**RSZ21A – Serine/arginine-rich splicing factor RSZ21A, Oryza sativa [Q69KL9]**

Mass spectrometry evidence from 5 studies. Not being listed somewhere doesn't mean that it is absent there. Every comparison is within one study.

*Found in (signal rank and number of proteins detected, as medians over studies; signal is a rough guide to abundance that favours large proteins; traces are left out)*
  leaf: #1500 of 6800 (4 studies, 670 to 1700)
  seed: #1600 of 6000 (1 study)
  cultured cells: #960 of 1900 (1 study)